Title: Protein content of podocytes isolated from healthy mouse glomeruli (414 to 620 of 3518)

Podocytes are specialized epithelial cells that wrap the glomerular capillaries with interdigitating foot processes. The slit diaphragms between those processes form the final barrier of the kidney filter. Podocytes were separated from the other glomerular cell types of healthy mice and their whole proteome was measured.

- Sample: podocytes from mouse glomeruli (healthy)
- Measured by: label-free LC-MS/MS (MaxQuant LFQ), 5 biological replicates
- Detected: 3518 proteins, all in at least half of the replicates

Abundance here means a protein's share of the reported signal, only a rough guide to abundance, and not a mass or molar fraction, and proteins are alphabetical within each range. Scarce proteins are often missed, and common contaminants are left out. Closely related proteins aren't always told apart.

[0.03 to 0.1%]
- Acat1
- Actr1a
- Adh5
- Ak1
- Anxa7
- Arcn1
- Arhgef12
- Arhgef16
- Arhgef18
- Arpc5
- Atl3
- Calu
- Cavin1
- Cct2
- Cct3
- Cct4
- Cct6a
- Cct8
- Clic3
- Clic4
- Cox4i1
- Csrp1
- Ctnnd1
- Ctsd
- Cyb5a
- Dars1
- Dctn1
- Dnpep
- Echs1
- Eea1
- Eef1d
- Ehd1
- Ehd2
- Eif3c
- FAM120A
- Farp1
- Fnbp1l
- Fus
- Gatd3
- Glod4
- Got1
- Hdgf
- Hnrnpc
- Hspa1a
- Idh3a
- Itgb5
- Itpr1
- Kpnb1
- Lin7c
- Lrba
- Map4
- Matr3
- Mtarc2
- Mtco2
- Mybbp1a
- Nop56
- Opa1
- Palld
- Pgd
- Pgrmc1
- Phb1
- Prdx2
- Prkar2a
- Prph
- Psmb1
- Ptpn14
- Pxn
- Rab1b
- Rab2a
- Rapgef3
- Rnh1
- Rpl10/Rpl10l
- Rpl22
- Rpl23
- Rpl27a
- Rpl31
- Rps13
- Rps25
- Rps6
- Rps7
- Samhd1
- Sec61a1
- Sf3b3
- Snd1
- Snrpd2
- Sod2
- Srsf3
- Stip1
- Stt3a
- Syncrip
- Tardbp
- Tcp1
- Tkfc
- Tns1
- Tns3
- Tpr
- Tubb2a
- Txn
- Vamp3
- Ybx1

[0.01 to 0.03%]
- Abat
- Abr
- Acads
- Acot2
- Acot9/Acot10
- Acsm2
- Actbl2
- Aifm1
- Aldh9a1
- Anp32a
- Arf6
- Arhgap28
- Atp5pd
- Atp6v1a
- Cacna2d2
- Capns1
- Capza1
- Cbr1
- Cct5
- Cct7
- Cd151
- Cgnl1
- Chd2
- Cltb
- Cndp2
- Col4a5
- Col6a3
- Coro1b
- Cpt1a
- Crip2
- Ctsb
- Cyc1
- Cyfip1
- Ddb1
- Ddx17
- Ddx46
- Ddx6
- Decr1
- Dkc1
- Eci1
- Eftud2
- Eif2s3x
- Eif4a2
- Epb41l2
- Esyt2
- Fbl
- Gdi1
- Gna11
- Hnrnpab
- Hsd17b10
- Hsd17b4
- Ilf2
- Letm1
- Lonp1
- Lrpprc
- Luc7l2
- M6pr
- Mapk1
- Mlec
- Myadm
- Nckap1
- Ndufv1
- Nop58
- Pacsin2
- Pafah1b1
- Pakap
- Pebp1
- Prdx5
- Prpf19
- Psma6
- Psmc1
- Psmd2
- Ptbp3
- Purb
- Rai14
- Rbbp4
- Rock2
- Rpl21
- Rpl28
- Rpl30
- Rpl32
- Rpl35
- Rpl35a
- Rps19
- Rps20
- Rps23
- Rpsa
- Samm50
- Sdhb
- Sec31a
- Serpinh1
- Set
- Sf3b1
- Smarcc2
- Sqor
- Srgap1
- Srsf7
- Steap3
- Suclg2
- Tagln2
- Tm9sf2
- Tmpo
- Top1
- Tpm4
- Trim28
- Ube2n
- Wars1